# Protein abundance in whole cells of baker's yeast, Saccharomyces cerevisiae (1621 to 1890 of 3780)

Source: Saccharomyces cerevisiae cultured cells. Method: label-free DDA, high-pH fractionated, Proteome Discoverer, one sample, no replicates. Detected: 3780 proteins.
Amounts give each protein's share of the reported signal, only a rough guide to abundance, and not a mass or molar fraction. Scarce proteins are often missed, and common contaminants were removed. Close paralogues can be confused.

rank,gene_name,protein_name,share (ppm)
1621,LTV1,Protein LTV1,15
1622,MRPL11,Large ribosomal subunit protein uL10m,15
1623,COT1,Vacuolar zinc transporter COT1,15
1624,PAM17,"Presequence translocated-associated motor subunit PAM17, mitochondrial",15
1625,PDR15,ATP-dependent permease PDR15,15
1626,RPB11,DNA-directed RNA polymerase II subunit RPB11,15
1627,BCH1,Protein BCH1,15
1628,TOH1,"Probable circularly permuted 1,3-beta-glucanase YJL171C",15
1629,GLE2,mRNA export factor GLE2,15
1630,RER1,Protein RER1,15
1631,MSH2,DNA mismatch repair protein MSH2,15
1632,PAL1,Protein PAL1,15
1633,DSD1,D-serine dehydratase,15
1634,FUN30,ATP-dependent helicase FUN30,15
1635,DNF2,Phospholipid-transporting ATPase DNF2,15
1636,NTH1,Cytosolic neutral trehalase,15
1637,RPC53,DNA-directed RNA polymerase III subunit RPC4,15
1638,HRK1,Serine/threonine-protein kinase HRK1,15
1639,CUE1,Coupling of ubiquitin conjugation to ER degradation protein 1,15
1640,GET1,Golgi to ER traffic protein 1,15
1641,MRS6,Rab proteins geranylgeranyltransferase component A,15
1642,MYO3,Myosin-3,15
1643,ATP12,"Protein ATP12, mitochondrial",15
1644,MRPL13,Large ribosomal subunit protein mL50,15
1645,APL4,AP-1 complex subunit gamma-1,15
1646,GNP1,High-affinity glutamine permease,14
1647,UTP25,U3 small nucleolar RNA-associated protein 25,14
1648,FAP7,Adenylate kinase isoenzyme 6 homolog FAP7,14
1649,MGR3,Mitochondrial inner membrane i-AAA protease supercomplex subunit MGR3,14
1650,SLT2,Mitogen-activated protein kinase SLT2/MPK1,14
1651,GEA2,ARF guanine-nucleotide exchange factor 2,14
1652,SCS7,Ceramide very long chain fatty acid hydroxylase SCS7,14
1653,ERG29,Ergosterol biosynthesis protein 29,14
1654,SGD1,Suppressor of glycerol defect protein 1,14
1655,SAM4,Homocysteine S-methyltransferase 2,14
1656,MRPL35,Large ribosomal subunit protein mL38,14
1657,NUC1,Mitochondrial nuclease,14
1658,BRO1,Vacuolar-sorting protein BRO1,14
1659,IMG2,Large ribosomal subunit protein mL49,14
1660,SNC2,Synaptobrevin homolog 2,14
1661,TYW3,tRNA wybutosine-synthesizing protein 3,14
1662,CAN1,Arginine permease CAN1,14
1663,RAI1,Decapping nuclease RAI1,14
1664,NDC1,Nucleoporin NDC1,14
1665,PUP3,Proteasome subunit beta type-3,14
1666,NRD1,Protein NRD1,14
1667,VTI1,t-SNARE VTI1,14
1668,Q15843ups,NEDD8 (Chain 1-81),14
1669,SIP5,Protein SIP5,14
1670,RPB4,DNA-directed RNA polymerase II subunit RPB4,14
1671,YKE2,Prefoldin subunit 6,14
1672,DBP7,ATP-dependent RNA helicase DBP7,14
1673,MHT1,Homocysteine S-methyltransferase 1,14
1674,RRP15,Ribosomal RNA-processing protein 15,14
1675,YER134C,Putative magnesium-dependent phosphatase YER134C,14
1676,YLR287C,Uncharacterized protein YLR287C,14
1677,HPA3,D-amino-acid N-acetyltransferase HPA3,14
1678,CKB2,Casein kinase II subunit beta',14
1679,RFS1,Protein RFS1,14
1680,MCM6,DNA replication licensing factor MCM6,14
1681,HIS6,1-(5-phosphoribosyl)-5-[(5-phosphoribosylamino)methylideneamino] imidazole-4-carboxamide isomerase,14
1682,NOT5,General negative regulator of transcription subunit 5,14
1683,PTA1,Pre-tRNA-processing protein PTA1,14
1684,TRZ1,Ribonuclease Z,14
1685,RSC58,Chromatin structure-remodeling complex protein RSC58,14
1686,CEG1,mRNA-capping enzyme subunit alpha,14
1687,SUC2,Invertase 2,14
1688,ERP4,Protein ERP4,14
1689,CCW14,Covalently-linked cell wall protein 14,14
1690,SDS22,Protein phosphatase 1 regulatory subunit SDS22,14
1691,TVP18,Golgi apparatus membrane protein TVP18,13
1692,PDR1,Transcription factor PDR1,13
1693,CWH43,Protein CWH43,13
1694,DJP1,DnaJ-like protein 1,13
1695,BDF1,Bromodomain-containing factor 1,13
1696,URE2,Transcriptional regulator URE2,13
1697,STB5,Protein STB5,13
1698,SMB1,Small nuclear ribonucleoprotein-associated protein B,13
1699,MOT2,General negative regulator of transcription subunit 4,13
1700,PAM1,Protein PAM1,13
1701,MLP2,Protein MLP2,13
1702,MRPL6,Large ribosomal subunit protein uL6m,13
1703,NMA2,Nicotinamide/nicotinic acid mononucleotide adenylyltransferase 2,13
1704,MRPL1,Large ribosomal subunit protein uL1m,13
1705,IRA1,Inhibitory regulator protein IRA1,13
1706,TRS31,Trafficking protein particle complex subunit 31,13
1707,CAB1,Pantothenate kinase CAB1,13
1708,POL2,DNA polymerase epsilon catalytic subunit A,13
1709,WHI2,Growth regulation protein,13
1710,BUR6,Negative cofactor 2 complex subunit alpha,13
1711,YGL242C,Ankyrin repeat-containing protein YGL242C,13
1712,YML131W,Uncharacterized membrane protein YML131W,13
1713,PPH21,Serine/threonine-protein phosphatase PP2A-1 catalytic subunit,13
1714,RSM19,Small ribosomal subunit protein uS19m,13
1715,LSM7,LSM complex subunit LSM7,13
1716,CMP2,Serine/threonine-protein phosphatase 2B catalytic subunit A2,13
1717,GPI17,GPI transamidase component GPI17,13
1718,BUD20,Bud site selection protein 20,13
1719,COA1,Cytochrome c oxidase assembly factor 1,13
1720,NUP100,Nucleoporin NUP100/NSP100,13
1721,SAM3,S-adenosylmethionine permease SAM3,13
1722,PRS2,Ribose-phosphate pyrophosphokinase 2,13
1723,GAL83,SNF1 protein kinase subunit beta-3,13
1724,RMT2,Protein arginine N-methyltransferase 2,13
1725,RSC1,Chromatin structure-remodeling complex subunit RSC1,13
1726,MRPS9,Small ribosomal subunit protein uS9m,13
1727,CDC1,Cell division control protein 1,13
1728,PET123,Small ribosomal subunit protein mS26,13
1729,RTT102,Regulator of Ty1 transposition protein 102,13
1730,ISU1,"Iron sulfur cluster assembly protein 1, mitochondrial",13
1731,TCD1,tRNA threonylcarbamoyladenosine dehydratase 1,13
1732,UBC9,SUMO-conjugating enzyme UBC9,13
1733,MGR1,Mitochondrial inner membrane i-AAA protease supercomplex subunit MGR1,13
1734,LYP1,Lysine-specific permease,13
1735,GTS1,Protein GTS1,13
1736,DPH1,2-(3-amino-3-carboxypropyl)histidine synthase subunit 1,13
1737,SNF2,Transcription regulatory protein SNF2,13
1738,SPE2,S-adenosylmethionine decarboxylase proenzyme,13
1739,OST2,Dolichyl-diphosphooligosaccharide--protein glycosyltransferase subunit OST2,13
1740,YLR126C,Putative glutamine amidotransferase YLR126C,13
1741,NCB2,Negative cofactor 2 complex subunit beta,13
1742,ENT2,Epsin-2,13
1743,LRP1,Exosome complex protein LRP1,13
1744,ALG2,"Alpha-1,3/1,6-mannosyltransferase ALG2",13
1745,GCD7,Translation initiation factor eIF2B subunit beta,12
1746,UTP18,U3 small nucleolar RNA-associated protein 18,12
1747,HNM1,Choline transporter,12
1748,SCM4,Protein SCM4,12
1749,MDL2,"ATP-dependent permease MDL2, mitochondrial",12
1750,PAM16,Mitochondrial import inner membrane translocase subunit TIM16,12
1751,BPL1,Biotin--protein ligase,12
1752,NUP49,Nucleoporin NUP49/NSP49,12
1753,NAM9,Small ribosomal subunit protein uS4m,12
1754,PBA1,Proteasome chaperone 1,12
1755,YPR114W,Uncharacterized TLC domain-containing protein YPR114W,12
1756,PDR17,Phosphatidylinositol transfer protein PDR17,12
1757,LSB5,LAS seventeen-binding protein 5,12
1758,UBR1,E3 ubiquitin-protein ligase UBR1,12
1759,SEG1,Eisosome protein SEG1,12
1760,NIP100,Protein NIP100,12
1761,RRP46,Exosome complex component RRP46,12
1762,RPB9,DNA-directed RNA polymerase II subunit RPB9,12
1763,MIX17,Mitochondrial intermembrane space cysteine motif-containing protein MIX17,12
1764,SYO1,Synchronized import protein 1,12
1765,ENT1,Epsin-1,12
1766,RCK2,Serine/threonine-protein kinase RCK2,12
1767,CDC14,Tyrosine-protein phosphatase CDC14,12
1768,KEL3,Kelch repeat-containing protein 3,12
1769,YDR061W,Uncharacterized ABC transporter ATP-binding protein YDR061W,12
1770,ALG1,Chitobiosyldiphosphodolichol beta-mannosyltransferase,12
1771,SEC3,Exocyst complex component SEC3,12
1772,YPQ1,Vacuolar lysine transporter YPQ1,12
1773,MRPS28,Small ribosomal subunit protein uS15m,12
1774,MRPL15,Large ribosomal subunit protein mL57,12
1775,ABD1,mRNA cap guanine-N(7) methyltransferase,12
1776,ARP8,Actin-like protein ARP8,12
1777,AVT7,Vacuolar amino acid transporter 7,12
1778,MIC26,MICOS subunit MIC26,12
1779,RRP40,Exosome complex component RRP40,12
1780,RFC1,Replication factor C subunit 1,12
1781,CPR7,Peptidyl-prolyl cis-trans isomerase CYP7,12
1782,SPC2,Signal peptidase complex subunit 2,12
1783,CHS3,Chitin synthase 3,12
1784,NUP53,Nucleoporin NUP53,12
1785,PDS5,Sister chromatid cohesion protein PDS5,12
1786,CKS1,Cyclin-dependent kinases regulatory subunit,12
1787,MVP1,Sorting nexin MVP1,12
1788,PAP1,Poly(A) polymerase,12
1789,OTU1,Ubiquitin thioesterase OTU1,12
1790,AKR1,Palmitoyltransferase AKR1,12
1791,CMK2,Calcium/calmodulin-dependent protein kinase II,12
1792,BET3,Trafficking protein particle complex subunit BET3,12
1793,GPA2,Guanine nucleotide-binding protein alpha-2 subunit,12
1794,MDL1,"ATP-dependent permease MDL1, mitochondrial",12
1795,ATP11,"Protein ATP11, mitochondrial",12
1796,MRPL25,Large ribosomal subunit protein mL59,12
1797,ESF2,Pre-rRNA-processing protein ESF2,12
1798,NAS6,Probable 26S proteasome regulatory subunit p28,12
1799,EAF3,Chromatin modification-related protein EAF3,12
1800,OSH6,Oxysterol-binding protein homolog 6,12
1801,MID2,Cell wall integrity sensor MID2,12
1802,RTC3,Restriction of telomere capping protein 3,12
1803,SCD6,Protein SCD6,12
1804,ATP16,"ATP synthase subunit delta, mitochondrial",12
1805,DBF2,Cell cycle protein kinase DBF2,12
1806,INM1,Inositol monophosphatase 1,12
1807,CNA1,Serine/threonine-protein phosphatase 2B catalytic subunit A1,12
1808,CDC21,Thymidylate synthase,11
1809,PSP2,Protein PSP2,11
1810,ETR1,"Enoyl-[acyl-carrier-protein] reductase, mitochondrial",11
1811,PAC10,Prefoldin subunit 3,11
1812,ALG12,"Dol-P-Man:Man(7)GlcNAc(2)-PP-Dol alpha-1,6-mannosyltransferase",11
1813,UBC4,Ubiquitin-conjugating enzyme E2 4,11
1814,GTT1,Glutathione S-transferase 1,11
1815,LAA1,AP-1 accessory protein LAA1,11
1816,MHR1,Large ribosomal subunit protein mL67,11
1817,ATG27,Autophagy-related protein 27,11
1818,ERG8,Phosphomevalonate kinase,11
1819,ISM1,"Isoleucine--tRNA ligase, mitochondrial",11
1820,SEC72,Translocation protein SEC72,11
1821,MHP1,MAP-homologous protein 1,11
1822,YIR035C,Uncharacterized oxidoreductase YIR035C,11
1823,RRP43,Exosome complex component RRP43,11
1824,MRPL24,Large ribosomal subunit protein bL28m,11
1825,DDR48,Stress protein DDR48,11
1826,VCX1,Vacuolar calcium ion transporter,11
1827,GCY1,Glycerol 2-dehydrogenase (NADP(+)),11
1828,RFA3,Replication factor A protein 3,11
1829,PFF1,Vacuolar membrane protease,11
1830,MPD2,Protein disulfide isomerase MPD2,11
1831,APM3,AP-3 complex subunit mu,11
1832,VID22,Vacuolar import and degradation protein 22,11
1833,RSC6,Chromatin structure-remodeling complex protein RSC6,11
1834,SED4,Putative guanine nucleotide-exchange factor SED4,11
1835,SLX9,Ribosome biogenesis protein SLX9,11
1836,SMY1,Kinesin-related protein SMY1,11
1837,LEC1,PX domain-containing protein LEC1,11
1838,SPB4,ATP-dependent rRNA helicase SPB4,11
1839,PPN1,Endopolyphosphatase,11
1840,RKM2,Ribosomal lysine N-methyltransferase 2,11
1841,MMS2,Ubiquitin-conjugating enzyme variant MMS2,11
1842,ECM21,Protein ECM21,11
1843,CLA4,Serine/threonine-protein kinase CLA4,11
1844,MRPL51,Large ribosomal subunit protein mL43,11
1845,GIM4,Prefoldin subunit 2,11
1846,DPH6,Diphthine--ammonia ligase,11
1847,HLJ1,Protein HLJ1,11
1848,GPT2,Glycerol-3-phosphate O-acyltransferase 2,11
1849,NUP85,Nucleoporin NUP85,11
1850,ALD3,Aldehyde dehydrogenase [NAD(P)+] 2,11
1851,BDP1,Transcription factor TFIIIB component B'',11
1852,SHQ1,Protein SHQ1,11
1853,LAS17,Proline-rich protein LAS17,11
1854,YSA1,ADP-ribose pyrophosphatase,11
1855,VAR1,Small ribosomal subunit protein uS3m,11
1856,OSH3,Oxysterol-binding protein homolog 3,11
1857,BUD22,Bud site selection protein 22,11
1858,CST26,2-acyl-1-lysophosphatidylinositol acyltransferase,11
1859,PUF4,Pumilio homology domain family member 4,11
1860,RTT106,Histone chaperone RTT106,11
1861,RTT103,Regulator of Ty1 transposition protein 103,11
1862,MRP13,Small ribosomal subunit protein mS27,11
1863,RRP45,Exosome complex component RRP45,11
1864,MCM7,DNA replication licensing factor MCM7,11
1865,RIM101,pH-response transcription factor pacC/RIM101,11
1866,TRM44,tRNA (uracil-O(2)-)-methyltransferase,11
1867,RUP1,UBA domain-containing protein RUP1,11
1868,REP1,Partitioning protein REP1,11
1869,YMR31,"Alpha-ketoglutarate dehydrogenase subunit 4, mitochondrial",11
1870,SLK19,Kinetochore protein SLK19,11
1871,BUD3,Bud site selection protein 3,11
1872,THI80,Thiamine pyrophosphokinase,11
1873,CKB1,Casein kinase II subunit beta,11
1874,CDC31,Cell division control protein 31,10
1875,PBY1,Probable tubulin--tyrosine ligase PBY1,10
1876,SMF3,Iron transporter SMF3,10
1877,POS5,"NADH kinase POS5, mitochondrial",10
1878,FLC2,Flavin carrier protein 2,10
1879,TPO3,Polyamine transporter 3,10
1880,SAM50,Sorting assembly machinery 50 kDa subunit,10
1881,WHI3,Protein WHI3,10
1882,PAM18,Mitochondrial import inner membrane translocase subunit TIM14,10
1883,KAE1,tRNA N6-adenosine threonylcarbamoyltransferase,10
1884,VMA16,V-type proton ATPase subunit c'',10
1885,SWI6,Regulatory protein SWI6,10
1886,SHE4,SWI5-dependent HO expression protein 4,10
1887,PXR1,Protein PXR1,10
1888,EMC4,ER membrane protein complex subunit 4,10
1889,YJL213W,Uncharacterized protein YJL213W,10
1890,FUS3,Mitogen-activated protein kinase FUS3,10